Title: Methanococcus maripaludis MMP0489 – Uncharacterized protein

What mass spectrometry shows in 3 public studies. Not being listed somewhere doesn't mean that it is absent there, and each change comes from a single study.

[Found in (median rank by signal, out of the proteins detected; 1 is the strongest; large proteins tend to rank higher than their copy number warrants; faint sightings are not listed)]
cultured cells; rank 420 of 730 (3 studies, 300 to 570)
cultured cells (Methanococcus maripaludis with Desulfovibrio vulgaris); rank 990 of 3000 (1 study)

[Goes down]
HR2 coculture sample 300 vs ancestral coculture, in syntrophic coculture of Methanococcus maripaludis and Desulfovibrio vulgaris: 1.7x (n=5)
HR2 coculture sample 1000 vs ancestral coculture, in syntrophic coculture of Methanococcus maripaludis and Desulfovibrio vulgaris: 1.7x (n=5)